Valine--tRNA ligase (VARS1), Homo sapiens (entries 1 to 297 of 1190)

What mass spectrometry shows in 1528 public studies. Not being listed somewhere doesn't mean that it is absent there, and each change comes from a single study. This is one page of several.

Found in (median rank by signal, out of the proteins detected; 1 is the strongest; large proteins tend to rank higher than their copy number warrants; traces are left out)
* prostate tumor orthograft (Homo sapiens with Mus musculus) [no. 16 of 3000 (1 study)]
* iPSC-derived neural stem cells (Homo sapiens with Dengue virus) [no. 21 of 1500 (1 study)]
* iPSC-derived neural stem cells (Homo sapiens with Zika virus) [no. 22 of 1500 (1 study)]
* JJN-3 cells [no. 65 of 8400 (1 study)]
* THP-1 macrophages (Homo sapiens with Vaccinia virus) [no. 69 of 7200 (1 study)]
* cultured cancer cells [no. 86 of 8300 (1 study)]
* GSC456 glioblastoma stem cells [no. 91 of 7000 (1 study)]
* NCI-H929 cells [no. 100 of 8500 (1 study)]
* RPMI-8226 cells [no. 86 of 4900 (3 studies, 49 to 620)]
* Hep3B2.1-7 cells [no. 110 of 6600 (1 study)]
* SNU-C5 cells (Homo sapiens with Escherichia coli) [no. 130 of 9100 (1 study)]
* ovarian clear cell carcinoma cells [no. 110 of 6100 (1 study)]
* bladder cancer cell lines [no. 98 of 4900 (1 study)]
* SNU-C5 cells [no. 130 of 8000 (1 study)]
* 1BR3-hTERT cells [no. 120 of 7400 (1 study)]
* SCC13 cells [no. 98 of 4400 (1 study)]
* intestine [no. 82 of 2600 (1 study)]
* UPMD2 cells [no. 91 of 3200 (1 study)]
* SKM-1 cells [no. 130 of 6000 (1 study)]
* iPSC-derived neural stem cells [no. 64 of 1500 (1 study)]
* MEL202 R625G-DEG cells [no. 150 of 7900 (1 study)]
* EOL-1 cells [no. 130 of 5900 (1 study)]
* TEX cells [no. 140 of 6800 (1 study)]
* UPMM2 cells [no. 97 of 3000 (1 study)]
* A673 cells [no. 140 of 5900 (2 studies, 95 to 190)]
* MCF7 and T47D cells [no. 160 of 7400 (1 study)]
* 92-1 cells [no. 100 of 2900 (1 study)]
* Ewing sarcoma xenograft tumors (Homo sapiens with Mus musculus) [no. 140 of 5600 (1 study)]
* UPMM3 cells [no. 110 of 3200 (1 study)]
* THP-1 cells (Homo sapiens with Semliki Forest virus) [no. 140 of 4900 (1 study)]
* LS180 cells [no. 210 of 11000 (1 study)]
* Panc 10.05 cells [no. 150 of 5500 (1 study)]
* renal proximal tubular epithelial cells (Homo sapiens with BK polyomavirus) [no. 180 of 7500 (1 study)]
* RERF-LC-KJ cells [no. 120 of 3300 (1 study)]
* endothelial cells [no. 140 of 4300 (1 study)]
* renal proximal tubular epithelial cells [no. 180 of 7500 (1 study)]
* urothelial tumoroids [no. 130 of 3800 (1 study)]
* MDA-MB-468 cells [no. 160 of 5600 (5 studies, 72 to 330)]
* D283 Med cells [no. 210 of 9600 (1 study)]
* MDA-MB-231-LM2 cells [no. 170 of 5600 (1 study)]
* 1321N1 cells [no. 240 of 11000 (1 study)]
* SK-N-BE(2) cells (Homo sapiens with Human alphaherpesvirus 3) [no. 170 of 5600 (1 study)]
* KG-1 cells [no. 180 of 6000 (1 study)]
* urothelial cells [no. 200 of 7500 (1 study)]
* urothelial cells (Homo sapiens with BK polyomavirus) [no. 200 of 7500 (1 study)]
* KCNR cells [no. 220 of 8700 (1 study)]
* low-grade serous ovarian cancer cells [no. 140 of 3400 (1 study)]
* SW1990 cells [no. 200 of 7000 (1 study)]
* OCI-AML5 cells [no. 190 of 5900 (1 study)]
* WM239A cells [no. 210 of 7200 (1 study)]
* JeKo-1 cells [no. 180 of 5500 (1 study)]
* SK-N-BE(2) cells [no. 200 of 6600 (2 studies, 150 to 260)]
* Calu-3 cells (Homo sapiens with Severe acute respiratory syndrome coronavirus 2) [no. 220 of 7400 (4 studies, 140 to 600)]
* SW1710 cells [no. 130 of 2500 (1 study)]
* OCI-Ly1 cells [no. 220 of 7900 (1 study)]
* HEL92.1.7 cells [no. 200 of 5800 (1 study)]
* UM-UC-3 cells [no. 160 of 4100 (2 studies, 110 to 220)]
* liver sinusoidal endothelial cells [no. 210 of 6800 (1 study)]
* LNCaP AI cells [no. 220 of 6700 (1 study)]
* Huh7 cells (Homo sapiens with SARS coronavirus) [no. 210 of 6500 (1 study)]
* PL-21 cells [no. 200 of 5700 (1 study)]
* iPSC-derived neuronal cells [no. 230 of 7600 (1 study)]
* bone marrow stromal stem cells [no. 160 of 3700 (1 study)]
* U1 cells (Homo sapiens with Human immunodeficiency virus 1) [no. 220 of 6400 (1 study)]
* SD-1 cells [no. 210 of 5700 (1 study)]
* OCI-AML2 cells [no. 200 of 5200 (2 studies, 200 to 210)]
* CHP-212 cells [no. 120 of 1900 (1 study)]
* MM6 cells [no. 220 of 5900 (1 study)]
* lentoid bodies [no. 260 of 8700 (1 study)]
* THP-1 macrophages [no. 200 of 4800 (9 studies, middle half 180 to 440)]
* KMS-34 cells [no. 200 of 4700 (1 study)]
* RS4;11 cells [no. 220 of 5800 (1 study)]
* PLB-985 cells [no. 220 of 5900 (1 study)]
* UT-7 cells [no. 220 of 5900 (1 study)]
* TT cells [no. 260 of 8100 (1 study)]
* kidney tubular epithelial cells [no. 280 of 9200 (1 study)]
* Patu-T cells [no. 150 of 2800 (1 study)]
* SU-DIPGXIII cells [no. 150 of 2600 (1 study)]
* differentiated neural progenitor cells [no. 230 of 5900 (1 study)]
* lymphoblastoid cells [no. 180 of 3600 (2 studies)]
* LP-1 cells [no. 270 of 8100 (1 study)]
* U937 cells [no. 220 of 5400 (6 studies, 190 to 470)]
* bone marrow plasma cells [no. 210 of 4900 (2 studies, 95 to 320)]
* Huh7 cells (Homo sapiens with MERS coronavirus) [no. 250 of 6900 (1 study)]
* sperm [no. 170 of 3300 (8 studies, middle half 89 to 230)]
* MD55A3 cells [no. 260 of 7700 (1 study)]
* MRC-5 cells (Homo sapiens with Simian adenovirus Y25 with Severe acute respiratory syndrome coronavirus 2) [no. 230 of 5900 (1 study)]
* pancreatic neuroendocrine neoplasm [no. 250 of 7000 (1 study)]
* Mono-Mac-6 cells [no. 240 of 6000 (1 study)]
* SUIT-2.028 cells [no. 130 of 1700 (1 study)]
* nasal mucosa [no. 190 of 4000 (1 study)]
* exocrine pancreas [no. 240 of 5800 (2 studies, 170 to 300)]
* THP-1 cells [no. 210 of 4400 (19 studies, middle half 170 to 340)]
* HUVEC-CS cells [no. 240 of 5900 (1 study)]
* MAST109 cells [no. 290 of 8700 (1 study)]
* SIG-M5 cells [no. 240 of 5800 (1 study)]
* OCI-AML3 cells [no. 210 of 4300 (3 studies, 180 to 510)]
* HL-60 cells [no. 210 of 4600 (6 studies, 83 to 410)]
* WaGa cells (Homo sapiens with Merkel cell polyomavirus) [no. 200 of 4200 (1 study)]
* K029A cells [no. 260 of 6600 (1 study)]
* Mast97 cells [no. 300 of 8700 (1 study)]
* cultured breast cell line [no. 270 of 6900 (1 study)]
* hTERT RPE-1 cells [no. 270 of 7100 (3 studies, 260 to 870)]
* ME-1 cells [no. 250 of 5800 (1 study)]
* Hs 578T cells [no. 240 of 5600 (2 studies, 220 to 270)]
* stem cell-derived cerebral organoids [no. 240 of 5600 (1 study)]
* cervical squamous cell carcinoma cells [no. 260 of 6300 (1 study)]
* THP-1 cells (Homo sapiens with Mycobacterium marinum) [no. 180 of 3100 (1 study)]
* testis [no. 210 of 3900 (2 studies, 180 to 240)]
* naive pluripotent stem cells [no. 220 of 4300 (1 study)]
* pancreatic cancer cell lines [no. 200 of 3500 (1 study)]
* pancreas [no. 200 of 3600 (6 studies, 150 to 730)]
* LNCaP cells [no. 240 of 5000 (8 studies, middle half 190 to 300)]
* internal thoracic artery endothelial cells [no. 190 of 3000 (1 study)]
* U251 cells [no. 250 of 5400 (3 studies, 200 to 400)]
* GAMG cells [no. 280 of 7000 (2 studies, 250 to 320)]
* dermal microvascular endothelial cells [no. 280 of 6700 (2 studies, 200 to 360)]
* SeAx cells [no. 200 of 3500 (1 study)]
* RC-K8 cells [no. 300 of 7800 (1 study)]
* ML-2 cells [no. 260 of 5800 (1 study)]
* cancer cell lines [no. 290 of 6900 (2 studies, 220 to 350)]
* WM-266-4 cells [no. 170 of 2500 (1 study)]
* Kasumi-1 cells [no. 230 of 4500 (3 studies, 150 to 380)]
* A549-hACE2 cells (Homo sapiens with Severe acute respiratory syndrome coronavirus 2) [no. 280 of 6700 (1 study)]
* urothelial tumor cells [no. 210 of 3700 (1 study)]
* HCT116 cells [no. 250 of 5300 (33 studies, middle half 190 to 350)]
* A549-hACE2 cells [no. 290 of 6700 (1 study)]
* MM.1S cells [no. 260 of 5600 (8 studies, middle half 210 to 300)]
* OKF6/TERT1 cells [no. 230 of 4100 (1 study)]
* OECM-1 cells [no. 290 of 6700 (1 study)]
* A549 cells (Homo sapiens with Simian adenovirus Y25 with Severe acute respiratory syndrome coronavirus 2) [no. 280 of 6400 (1 study)]
* Tig120 fibroblasts [no. 210 of 3500 (1 study)]
* HPNE cells [no. 250 of 4900 (1 study)]
* HepAD38 cells [no. 240 of 4400 (1 study)]
* MKL-1 cells (Homo sapiens with Merkel cell polyomavirus) [no. 220 of 3900 (1 study)]
* iPSC-derived neural cells [no. 320 of 8300 (1 study)]
* TIG-3 cells [no. 290 of 6700 (1 study)]
* BJ-5ta cells [no. 290 of 6400 (1 study)]
* DLD-1 cells [no. 220 of 3800 (9 studies, middle half 210 to 530)]
* NB1 cells [no. 330 of 8300 (2 studies, 99 to 570)]
* LS174T cells [no. 250 of 4700 (2 studies, 190 to 310)]
* Calu-3 cells [no. 320 of 7400 (2 studies, 240 to 390)]
* A1847 cells [no. 240 of 4400 (1 study)]
* PeTa cells [no. 220 of 3700 (1 study)]
* melanoma [no. 320 of 7300 (3 studies, 270 to 900)]
* SW1463 cells [no. 340 of 8600 (1 study)]
* enteroids [no. 300 of 6300 (1 study)]
* jejunal enteroids [no. 310 of 6700 (1 study)]
* SNU-423 cells [no. 310 of 6600 (1 study)]
* brain microvascular endothelial cells [no. 280 of 5300 (3 studies, 260 to 370)]
* KM12L4a cells [no. 290 of 5600 (1 study)]
* PC-3 cells [no. 290 of 5800 (10 studies, middle half 250 to 720)]
* SET-2 cells [no. 300 of 5900 (1 study)]
* LM3 cells [no. 290 of 5300 (1 study)]
* KG-1a cells [no. 310 of 6000 (1 study)]
* mesangial cells [no. 330 of 6800 (1 study)]
* acute myeloid leukemia cells [no. 260 of 4300 (1 study)]
* EGI-1 cells [no. 310 of 5800 (1 study)]
* K562 cells [no. 310 of 5700 (22 studies, middle half 220 to 430)]
* MOLM-13 cells [no. 280 of 4800 (4 studies, 120 to 610)]
* 293T cells (Homo sapiens with Severe acute respiratory syndrome coronavirus 2) [no. 360 of 7600 (1 study)]
* HCCLM3 cells [no. 320 of 5800 (1 study)]
* KBM-7 cells [no. 360 of 7500 (1 study)]
* Flp-In T-REx 293 cells [no. 380 of 8300 (1 study)]
* placenta barrier model [no. 350 of 7000 (1 study)]
* LS1034 cells [no. 370 of 7900 (1 study)]
* H4 cells [no. 300 of 5100 (1 study)]
* hepatic stellate cells [no. 340 of 6400 (1 study)]
* HFFF-TERT fibroblasts (Homo sapiens with Human betaherpesvirus 5) [no. 350 of 7000 (2 studies, 300 to 410)]
* IMR-32 cells [no. 240 of 3200 (1 study)]
* SKOV3-IP1 cells [no. 340 of 6300 (1 study)]
* N/TERT keratinocytes [no. 290 of 4700 (1 study)]
* U2OS cells [no. 290 of 4800 (20 studies, middle half 200 to 570)]
* NCM460 cells [no. 160 of 1300 (1 study)]
* cancer-associated fibroblasts [no. 350 of 6700 (2 studies, 260 to 440)]
* dermal lymphatic endothelial cells [no. 290 of 4600 (1 study)]
* MDA-MB-231 cells [no. 280 of 4100 (40 studies, middle half 200 to 350)]
* HEK293T cells (Homo sapiens with Human immunodeficiency virus 1) [no. 120 of 800 (1 study)]
* lymphoma cell lines [no. 410 of 9100 (1 study)]
* T-REx-293 cells [no. 360 of 7100 (2 studies, 220 to 510)]
* HFFF2 cells [no. 350 of 6700 (1 study)]
* pericytes [no. 350 of 6500 (1 study)]
* NCH82 cells [no. 220 of 2600 (1 study)]
* A-498 cells [no. 320 of 5300 (2 studies, 260 to 380)]
* HAP1 cells [no. 360 of 7000 (12 studies, middle half 230 to 550)]
* RKO cells [no. 320 of 5200 (9 studies, middle half 250 to 360)]
* tumor [no. 350 of 6200 (1 study)]
* patient-derived tumoroids [no. 360 of 6600 (1 study)]
* pancreatic islets [no. 310 of 4700 (3 studies, 150 to 440)]
* HFFF2 cells (Homo sapiens with Human betaherpesvirus 5) [no. 370 of 6800 (1 study)]
* MFM223 and MDA-MB-231 cells [no. 380 of 6900 (1 study)]
* A549 cells (Homo sapiens with Influenza B virus) [no. 330 of 5300 (1 study)]
* HEK293 Flp-In cells [no. 420 of 8400 (1 study)]
* LOUCY cells [no. 280 of 3600 (1 study)]
* OPM-2 cells [no. 420 of 8100 (1 study)]
* DAOY cells [no. 360 of 5900 (2 studies, 300 to 410)]
* KARPAS-45 cells [no. 270 of 3400 (1 study)]
* H1792 cells [no. 250 of 2900 (1 study)]
* trophoblast stem cells [no. 340 of 5200 (2 studies, 110 to 560)]
* PEER cells [no. 270 of 3400 (1 study)]
* MOLT-4 cells [no. 350 of 5600 (2 studies, 240 to 460)]
* retinal pigment epithelium [no. 400 of 7100 (1 study)]
* ERα-CALUX cells [no. 320 of 4700 (1 study)]
* OMM2.3 cells [no. 270 of 3300 (1 study)]
* RT-112 cells [no. 240 of 2600 (2 studies, 150 to 330)]
* synovial membrane [no. 400 of 7000 (1 study)]
* entorhinal cortex [no. 330 of 4800 (1 study)]
* SK-N-SH cells (Homo sapiens with Severe acute respiratory syndrome coronavirus 2) [no. 320 of 4600 (1 study)]
* NCI-H2030 cells [no. 360 of 5600 (2 studies, 320 to 390)]
* Huh1 cells [no. 370 of 5900 (2 studies, 140 to 590)]
* COR-L24 cells [no. 440 of 8500 (1 study)]
* cholangiocytes [no. 410 of 7500 (1 study)]
* DKFZ-BT66 cells [no. 360 of 5700 (1 study)]
* embryoid bodies [no. 410 of 7200 (1 study)]
* CCRF-CEM cells [no. 290 of 3600 (1 study)]
* medulloblastoma [no. 420 of 7700 (2 studies, 310 to 530)]
* peripheral blood mononuclear cells [no. 380 of 5900 (5 studies, 240 to 1500)]
* 22Rv1 cells [no. 350 of 5100 (9 studies, middle half 240 to 590)]
* SaOS-2 cells [no. 360 of 5400 (2 studies, 130 to 600)]
* fibroblasts (Homo sapiens with Murine respirovirus) [no. 420 of 7300 (1 study)]
* cortical organoids [no. 350 of 4900 (4 studies, 230 to 660)]
* PSN1 cells [no. 470 of 8900 (1 study)]
* fibroblasts (Homo sapiens with Human betaherpesvirus 5) [no. 410 of 6900 (1 study)]
* embryonic stem cells [no. 420 of 7100 (6 studies, 330 to 1000)]
* B-ALL cells [no. 210 of 1800 (1 study)]
* CD34+ hematopoietic stem/progenitor cells [no. 420 of 7000 (1 study)]
* Huh7 cells [no. 410 of 6500 (14 studies, middle half 260 to 800)]
* MOLT-16 cells [no. 290 of 3400 (1 study)]
* DU145 cells [no. 400 of 6200 (2 studies, 270 to 520)]
* SW48 cells [no. 290 of 3400 (1 study)]
* GP2d cells [no. 400 of 6200 (1 study)]
* prostate tumor xenograft [no. 200 of 1500 (1 study)]
* NCI-H1568 cells [no. 430 of 7200 (1 study)]
* iris [no. 270 of 2800 (1 study)]
* OE33 cells [no. 350 of 4600 (2 studies, 150 to 540)]
* bronchial epithelial cells (Homo sapiens with Severe acute respiratory syndrome-related coronavirus) [no. 380 of 5400 (1 study)]
* HD-MB03 cells [no. 340 of 4300 (2 studies, 280 to 410)]
* giant cell tumor of bone cells [no. 440 of 7000 (1 study)]
* SK-MEL-147 cells [no. 470 of 8000 (1 study)]
* H9 embryonic stem cells [no. 350 of 4600 (1 study)]
* skeletal muscle myotubes [no. 310 of 3400 (2 studies, 120 to 490)]
* H226 cells [no. 300 of 3100 (1 study)]
* perirhinal cortex [no. 370 of 4900 (1 study)]
* HBEC3-KT cells [no. 360 of 4600 (1 study)]
* intestinal epithelial cell monolayers [no. 390 of 5500 (1 study)]
* HUVEC [no. 410 of 6000 (7 studies, 220 to 920)]
* P12-ICHIKAWA cells [no. 310 of 3300 (1 study)]
* mesenchymal stem cells [no. 370 of 4800 (4 studies, 230 to 1200)]
* MDA-MB-435 cells [no. 240 of 2000 (1 study)]
* NCI-H838 cells [no. 300 of 3100 (1 study)]
* induced pluripotent stem cells [no. 450 of 7000 (20 studies, middle half 340 to 550)]
* lung adenocarcinoma cells [no. 460 of 7100 (2 studies, 260 to 660)]
* ovarian carcinoma [no. 360 of 4400 (1 study)]
* exocrine pancreas parenchyma [no. 270 of 2500 (1 study)]
* NCI-H660 cells [no. 530 of 9500 (1 study)]
* NCI-H292 cells [no. 250 of 2000 (1 study)]
* iPSC-derived myoblasts [no. 420 of 5700 (1 study)]
* bronchial epithelial cells (Homo sapiens with Severe acute respiratory syndrome coronavirus 2) [no. 400 of 5400 (1 study)]
* H4 neuroglioma cells [no. 330 of 3500 (1 study)]
* SCC61 cells [no. 320 of 3300 (1 study)]
* synovial fibroblasts [no. 430 of 6000 (1 study)]
* myospheres [no. 280 of 2500 (1 study)]
* NT2-D1 cells [no. 390 of 4800 (1 study)]
* NCI-H1975 cells [no. 420 of 5500 (2 studies, 230 to 600)]
* OVCAR-8 cells [no. 440 of 6000 (3 studies, 290 to 640)]
* SW480 and SW620 cells [no. 340 of 3700 (1 study)]
* BT-20 cells [no. 440 of 6000 (2 studies, 330 to 550)]
* iPSC-derived neurons [no. 470 of 6800 (6 studies, 110 to 1100)]
* IGROV1 cells [no. 410 of 5200 (1 study)]
* meibomian gland carcinoma cells [no. 350 of 3800 (1 study)]
* Burkitt lymphoma tumor [no. 400 of 4900 (1 study)]
* 451Lu cells [no. 360 of 4000 (1 study)]
* pancreatic tumor epithelium [no. 320 of 3200 (1 study)]
* organotypic epidermis [no. 470 of 6700 (1 study)]
* lung microvascular endothelial cells [no. 390 of 4600 (1 study)]
* SU.86.86 cells [no. 520 of 7900 (1 study)]
* glioma stem cells [no. 490 of 7000 (3 studies, 420 to 570)]
* SUM159PT cells [no. 440 of 5600 (5 studies, 170 to 700)]
* lung tumor [no. 400 of 4700 (5 studies, 190 to 950)]
* SF188 cells [no. 310 of 2800 (1 study)]
* A549-ACE2 cells [no. 440 of 5700 (3 studies, 320 to 800)]
* A549-ACE2 cells (Homo sapiens with Severe acute respiratory syndrome coronavirus 2) [no. 440 of 5700 (3 studies, 320 to 820)]
* gastric cancer cell lines [no. 510 of 7500 (1 study)]
* colon cancer cells [no. 460 of 6100 (1 study)]
* HFFF-TERT fibroblasts (Homo sapiens with Vaccinia virus) [no. 490 of 6900 (2 studies, 450 to 530)]
* SK-MEL-2 cells [no. 480 of 6600 (1 study)]
* HK-2 cells (Homo sapiens with Severe acute respiratory syndrome coronavirus 2) [no. 390 of 4300 (1 study)]
* aortic smooth muscle cells [no. 430 of 5300 (1 study)]
* Panc-1 cells [no. 440 of 5600 (8 studies, middle half 370 to 500)]
* neuroblastoma cells [no. 310 of 2700 (2 studies, 160 to 450)]
* RPTEC/TERT1 cells [no. 340 of 3300 (2 studies)]
* HFFF-TERT fibroblasts [no. 490 of 6900 (2 studies, 460 to 530)]
* HFF-1 cells (Homo sapiens with Human betaherpesvirus 5) [no. 420 of 5100 (1 study)]
* Caki-1 cells [no. 320 of 2800 (2 studies, 250 to 380)]
* SH-SY5Y cells [no. 500 of 7100 (16 studies, middle half 310 to 810)]
* OV81.2 cells [no. 510 of 7200 (1 study)]
* HPB-ALL cells [no. 340 of 3200 (1 study)]